Title: Gallus gallus D0VX26 Cytochrome c

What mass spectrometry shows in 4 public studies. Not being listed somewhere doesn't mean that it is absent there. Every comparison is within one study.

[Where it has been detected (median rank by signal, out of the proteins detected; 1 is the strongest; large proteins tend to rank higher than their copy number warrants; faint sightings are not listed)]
  breast muscle	#230 of 1300 (1 study)
  chondrogenic micromass culture	#490 of 5900 (1 study)
  embryonic fibroblasts	#1300 of 2300 (1 study)

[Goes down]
  day 15 vs day 1 of chondrogenic culture, in chondrogenic micromass cultures from chicken embryonic limb bud chondroprogenitor cells: 2.6× (n=3)
  day 6 vs day 1 of chondrogenic culture, in chondrogenic micromass cultures from chicken embryonic limb bud chondroprogenitor cells: 2.3× (n=3)

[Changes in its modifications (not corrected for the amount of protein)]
  T57 phosphorylation (D0VX26): 4 h incubation at 37.8 °C vs diapause, in chicken embryos (blastoderm): 1.4× lower (n=3)